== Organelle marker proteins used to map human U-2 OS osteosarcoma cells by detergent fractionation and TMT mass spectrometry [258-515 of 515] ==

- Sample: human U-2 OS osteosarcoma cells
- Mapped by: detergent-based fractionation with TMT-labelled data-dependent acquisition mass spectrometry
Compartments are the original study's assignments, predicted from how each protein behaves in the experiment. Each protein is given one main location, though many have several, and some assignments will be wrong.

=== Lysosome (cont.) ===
gene	protein name	note
GNS	N-acetylglucosamine-6-sulfatase	
HEXB	Beta-hexosaminidase subunit beta	
LAMP1	Lysosome-associated membrane glycoprotein 1	
LAMTOR5	Ragulator complex protein LAMTOR5	
MAN2B1	Lysosomal alpha-mannosidase	
NAGA	Alpha-N-acetylgalactosaminidase	
NPC2	NPC intracellular cholesterol transporter 2	
PLA2G15	Lysosomal phospholipase A and acyltransferase	
PLBD2	Putative phospholipase B-like 2	
PLD3	5'-3' exonuclease PLD3	
PPT1	Palmitoyl-protein thioesterase 1	
PRCP	Lysosomal Pro-X carboxypeptidase	
RNASET2	Ribonuclease T2	
SCARB2	Lysosome membrane protein 2	
SCPEP1	Retinoid-inducible serine carboxypeptidase	UniProt's location: secreted
TCIRG1	V-type proton ATPase 116 kDa subunit a 3	
TPP1	Tripeptidyl-peptidase 1	

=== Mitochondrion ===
gene name	name
AARS2	Alanine--tRNA ligase, mitochondrial
ABHD10	Palmitoyl-protein thioesterase ABHD10, mitochondrial
ACAA2	3-ketoacyl-CoA thiolase, mitochondrial
ACAD9	Complex I assembly factor ACAD9, mitochondrial
ACADSB	Short/branched chain specific acyl-CoA dehydrogenase, mitochondrial
ACAT1	Acetyl-CoA acetyltransferase, mitochondrial
ACO2	Aconitate hydratase, mitochondrial
AFG3L2	Mitochondrial inner membrane m-AAA protease component AFG3L2
AGK	Acylglycerol kinase, mitochondrial
ALDH2	Aldehyde dehydrogenase, mitochondrial
ALDH4A1	Delta-1-pyrroline-5-carboxylate dehydrogenase, mitochondrial
APOOL	MICOS complex subunit MIC27
ATP5F1A	ATP synthase F(1) complex subunit alpha, mitochondrial
ATP5F1B	ATP synthase F(1) complex subunit beta, mitochondrial
ATP5PB	ATP synthase peripheral stalk subunit b, mitochondrial
CISD1	CDGSH iron-sulfur domain-containing protein 1
CLPP	ATP-dependent Clp protease proteolytic subunit, mitochondrial
CLPX	ATP-dependent clpX-like chaperone, mitochondrial
COA3	Cytochrome c oxidase assembly factor 3 homolog, mitochondrial
COX4I1	Cytochrome c oxidase subunit 4 isoform 1, mitochondrial
COX5A	Cytochrome c oxidase subunit 5A, mitochondrial
CS	Citrate synthase, mitochondrial
DAP3	Small ribosomal subunit protein mS29
DARS2	Aspartate--tRNA ligase, mitochondrial
DBT	Lipoamide acyltransferase component of branched-chain alpha-keto acid dehydrogenase complex, mitochondrial
DLAT	Dihydrolipoyllysine-residue acetyltransferase component of pyruvate dehydrogenase complex, mitochondrial
DLD	Dihydrolipoyl dehydrogenase, mitochondrial
DLST	Dihydrolipoyllysine-residue succinyltransferase component of 2-oxoglutarate dehydrogenase complex, mitochondrial
EARS2	Nondiscriminating glutamyl-tRNA synthetase EARS2, mitochondrial
ECHS1	Enoyl-CoA hydratase, mitochondrial
ECI1	Enoyl-CoA delta isomerase 1, mitochondrial
ETFA	Electron transfer flavoprotein subunit alpha, mitochondrial
ETFB	Electron transfer flavoprotein subunit beta
GFM1	Elongation factor G, mitochondrial
GLUD1	Glutamate dehydrogenase 1, mitochondrial
GOT2	Aspartate aminotransferase, mitochondrial
HADH	Hydroxyacyl-coenzyme A dehydrogenase, mitochondrial
HADHA	Trifunctional enzyme subunit alpha, mitochondrial
HIBCH	3-hydroxyisobutyryl-CoA hydrolase, mitochondrial
HINT2	Adenosine 5'-monophosphoramidase HINT2
HSPE1	10 kDa heat shock protein, mitochondrial
IARS2	Isoleucine--tRNA ligase, mitochondrial
IDH3B	Isocitrate dehydrogenase [NAD] subunit beta, mitochondrial
IVD	Isovaleryl-CoA dehydrogenase, mitochondrial
LACTB	Serine beta-lactamase-like protein LACTB, mitochondrial
LETM1	Mitochondrial proton/calcium exchanger protein
LONP1	Lon protease homolog, mitochondrial
MCU	Calcium uniporter protein, mitochondrial
MDH2	Malate dehydrogenase, mitochondrial
ME2	NAD-dependent malic enzyme, mitochondrial
MMUT	Methylmalonyl-CoA mutase, mitochondrial
MRPL15	Large ribosomal subunit protein uL15m
MRPL17	Large ribosomal subunit protein bL17m
MRPL22	Large ribosomal subunit protein uL22m
MRPL24	Large ribosomal subunit protein uL24m
MRPL3	Large ribosomal subunit protein uL3m
MRPL37	Large ribosomal subunit protein mL37
MRPL38	Large ribosomal subunit protein mL38
MRPL46	Large ribosomal subunit protein mL46
MRPL48	Large ribosomal subunit protein mL48
MRPL58	Large ribosomal subunit protein mL62
MRPS11	Small ribosomal subunit protein uS11m
MRPS22	Small ribosomal subunit protein mS22
MRPS30	Large ribosomal subunit protein mL65
MRPS5	Small ribosomal subunit protein uS5m
NADK2	NAD kinase 2, mitochondrial
NARS2	Asparaginyl-tRNA synthetase
NDUFA10	NADH dehydrogenase [ubiquinone] 1 alpha subcomplex subunit 10, mitochondrial
NDUFA9	NADH dehydrogenase [ubiquinone] 1 alpha subcomplex subunit 9, mitochondrial
NDUFAF2	NADH dehydrogenase [ubiquinone] 1 alpha subcomplex assembly factor 2
NDUFV2	NADH dehydrogenase [ubiquinone] flavoprotein 2, mitochondrial
NNT	NAD(P) transhydrogenase, mitochondrial
OAT	Ornithine aminotransferase, mitochondrial
OGDH	2-oxoglutarate dehydrogenase complex component E1
OXA1L	Mitochondrial inner membrane protein OXA1L
PDHA1	Pyruvate dehydrogenase E1 component subunit alpha, somatic form, mitochondrial
PDHB	Pyruvate dehydrogenase E1 component subunit beta, mitochondrial
PDHX	Pyruvate dehydrogenase protein X component, mitochondrial
PDPR	Pyruvate dehydrogenase phosphatase regulatory subunit, mitochondrial
PMPCA	Mitochondrial-processing peptidase subunit alpha
PMPCB	Mitochondrial-processing peptidase subunit beta
PPIF	Peptidyl-prolyl cis-trans isomerase F, mitochondrial
PRORP	Mitochondrial ribonuclease P catalytic subunit
SARS2	Serine--tRNA ligase, mitochondrial
SDHB	Succinate dehydrogenase [ubiquinone] iron-sulfur subunit, mitochondrial
SFXN3	Sideroflexin-3
SLC25A1	Tricarboxylate transport protein, mitochondrial
SLC25A11	Mitochondrial 2-oxoglutarate/malate carrier protein
SLC25A12	Electrogenic aspartate/glutamate antiporter SLC25A12, mitochondrial
SLC25A22	Mitochondrial glutamate carrier 1
SLC25A24	Mitochondrial adenyl nucleotide antiporter SLC25A24
SSBP1	Single-stranded DNA-binding protein, mitochondrial
SUCLG1	Succinate--CoA ligase [ADP/GDP-forming] subunit alpha, mitochondrial
SUCLG2	Succinate--CoA ligase [GDP-forming] subunit beta, mitochondrial
TARS2	Threonine--tRNA ligase, mitochondrial
TIMM10	Mitochondrial import inner membrane translocase subunit Tim10
TIMM13	Mitochondrial import inner membrane translocase subunit Tim13
TIMM21	Mitochondrial import inner membrane translocase subunit Tim21
TIMM23	Mitochondrial import inner membrane translocase subunit Tim23
TIMM9	Mitochondrial import inner membrane translocase subunit Tim9
TOMM40	Mitochondrial import receptor subunit TOM40 homolog
TOMM70	Mitochondrial import receptor subunit TOM70
TRAP1	Heat shock protein 75 kDa, mitochondrial
TST	Thiosulfate sulfurtransferase
UQCRC1	Cytochrome b-c1 complex subunit 1, mitochondrial
UQCRC2	Cytochrome b-c1 complex subunit 2, mitochondrial
UQCRQ	Cytochrome b-c1 complex subunit 8
WARS2	Tryptophan--tRNA ligase, mitochondrial
YARS2	Tyrosine--tRNA ligase, mitochondrial

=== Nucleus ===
symbol	description
BCAS2	Pre-mRNA-splicing factor SPF27
BMS1	Ribosome biogenesis protein BMS1 homolog
BRIX1	Ribosome biogenesis protein BRX1 homolog
BUD31	Protein BUD31 homolog
BYSL	Bystin
CSTF3	Cleavage stimulation factor subunit 3
DDX10	Probable ATP-dependent RNA helicase DDX10
DDX18	ATP-dependent RNA helicase DDX18
DDX21	Nucleolar RNA helicase 2
DDX27	Probable ATP-dependent RNA helicase DDX27
DDX47	Probable ATP-dependent RNA helicase DDX47
DDX56	Probable ATP-dependent RNA helicase DDX56
DKC1	H/ACA ribonucleoprotein complex subunit DKC1
DNAJC17	DnaJ homolog subfamily C member 17
DNAJC8	DnaJ homolog subfamily C member 8
EBNA1BP2	Probable rRNA-processing protein EBP2
FANCI	Fanconi anemia group I protein
FTSJ3	pre-rRNA 2'-O-ribose RNA methyltransferase FTSJ3
GNL3	Guanine nucleotide-binding protein-like 3
GRWD1	Glutamate-rich WD repeat-containing protein 1
GTF2F1	General transcription factor IIF subunit 1
GTF2F2	General transcription factor IIF subunit 2
GTPBP4	GTP-binding protein 4
HNRNPA0	Heterogeneous nuclear ribonucleoprotein A0
HNRNPM	Heterogeneous nuclear ribonucleoprotein M
HNRNPU	Heterogeneous nuclear ribonucleoprotein U
IWS1	Protein IWS1 homolog
KDM1A	Lysine-specific histone demethylase 1A
MPHOSPH10	U3 small nucleolar ribonucleoprotein protein MPP10
NAT10	RNA cytidine acetyltransferase
NIFK	MKI67 FHA domain-interacting nucleolar phosphoprotein
NOC2L	Nucleolar complex protein 2 homolog
NOC4L	Nucleolar complex protein 4 homolog
NOL11	Nucleolar protein 11
NOP14	Nucleolar protein 14
NOP56	Nucleolar protein 56
NOP58	Nucleolar protein 58
PHF5A	PHD finger-like domain-containing protein 5A
POLR2A	DNA-directed RNA polymerase II subunit RPB1
POP1	Ribonucleases P/MRP protein subunit POP1
PPIG	Peptidyl-prolyl cis-trans isomerase G
PPP1R8	Nuclear inhibitor of protein phosphatase 1
PQBP1	Polyglutamine-binding protein 1
PRCC	Proline-rich protein PRCC
RBM28	RNA-binding protein 28
RNF20	E3 ubiquitin-protein ligase BRE1A
RNF40	E3 ubiquitin-protein ligase BRE1B
RRP1	Ribosomal RNA processing protein 1 homolog A
RRP12	RRP12-like protein
RRP15	RRP15-like protein
RRP9	U3 small nucleolar RNA-interacting protein 2
RRS1	Ribosome biogenesis regulatory protein homolog
RSL1D1	Ribosomal L1 domain-containing protein 1
SCAF8	SR-related and CTD-associated factor 8
SNIP1	Smad nuclear-interacting protein 1
TBL3	Transducin beta-like protein 3
TRIR	Telomerase RNA component interacting RNase
UTP18	U3 small nucleolar RNA-associated protein 18 homolog
WDR36	WD repeat-containing protein 36
WDR43	WD repeat-containing protein 43

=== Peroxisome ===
gene	description
ABCD3	ATP-binding cassette sub-family D member 3
ACOT8	Acyl-coenzyme A thioesterase 8
AGPS	Alkyldihydroxyacetonephosphate synthase, peroxisomal
EHHADH	Peroxisomal bifunctional enzyme
GNPAT	Dihydroxyacetone phosphate acyltransferase
HACL1	2-hydroxyacyl-CoA lyase 1
HSD17B4	Peroxisomal multifunctional enzyme type 2
PEX11B	Peroxisomal membrane protein 11B
PEX14	Peroxisomal membrane protein PEX14
PEX3	Peroxisomal biogenesis factor 3
SCP2	Sterol carrier protein 2

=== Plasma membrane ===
gene name	name
ABCC1	Multidrug resistance-associated protein 1
ADAM17	Disintegrin and metalloproteinase domain-containing protein 17
ATP1A1	Sodium/potassium-transporting ATPase subunit alpha-1
ATP2B1	Plasma membrane calcium-transporting ATPase 1
ATP2B4	Plasma membrane calcium-transporting ATPase 4
BCAM	Basal cell adhesion molecule
CCNY	Cyclin-Y
CD151	CD151 antigen
CD44	CD44 antigen
CD47	Leukocyte surface antigen CD47
CD59	CD59 glycoprotein
CDH2	Cadherin-2
CTNNB1	Catenin beta-1
DSG2	Desmoglein-2
EFR3A	Protein EFR3 homolog A
GNAI3	Guanine nucleotide-binding protein G(i) subunit alpha-3
GNG12	Guanine nucleotide-binding protein G(I)/G(S)/G(O) subunit gamma-12
GNG5	Guanine nucleotide-binding protein G(I)/G(S)/G(O) subunit gamma-5
GPRIN1	G protein-regulated inducer of neurite outgrowth 1
PALM	Paralemmin-1
PKP4	Plakophilin-4
PLAUR	Urokinase plasminogen activator surface receptor
PLXNA1	Plexin-A1
PLXNB2	Plexin-B2
PTPRF	Receptor-type tyrosine-protein phosphatase F
PVR	Poliovirus receptor
RELL1	RELT-like protein 1
RFTN1	Raftlin
RHOG	Rho-related GTP-binding protein RhoG
RP2	Protein XRP2
SLC1A5	Neutral amino acid transporter B(0)
SLC2A1	Solute carrier family 2, facilitated glucose transporter member 1
SLC7A5	Large neutral amino acids transporter small subunit 1
SNAP23	Synaptosomal-associated protein 23
ZDHHC5	Palmitoyltransferase ZDHHC5

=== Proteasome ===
gene	name
PSMA2	Proteasome subunit alpha type-2
PSMA3	Proteasome subunit alpha type-3
PSMA4	Proteasome subunit alpha type-4
PSMA5	Proteasome subunit alpha type-5
PSMA7	Proteasome subunit alpha type-7
PSMB1	Proteasome subunit beta type-1
PSMB2	Proteasome subunit beta type-2
PSMB3	Proteasome subunit beta type-3
PSMB4	Proteasome subunit beta type-4
PSMB8	Proteasome subunit beta type-8
PSMC1	26S proteasome regulatory subunit 4
PSMC2	26S proteasome regulatory subunit 7
PSMC3	26S proteasome regulatory subunit 6A
PSMC4	26S proteasome regulatory subunit 6B
PSMC5	26S proteasome regulatory subunit 8
PSMC6	26S proteasome regulatory subunit 10B
PSMD1	26S proteasome non-ATPase regulatory subunit 1
PSMD12	26S proteasome non-ATPase regulatory subunit 12
PSMD13	26S proteasome non-ATPase regulatory subunit 13
PSMD14	26S proteasome non-ATPase regulatory subunit 14
PSMD2	26S proteasome non-ATPase regulatory subunit 2
PSMD3	26S proteasome non-ATPase regulatory subunit 3
PSMD4	26S proteasome non-ATPase regulatory subunit 4
PSMD6	26S proteasome non-ATPase regulatory subunit 6
PSMD7	26S proteasome non-ATPase regulatory subunit 7
PSMD8	26S proteasome non-ATPase regulatory subunit 8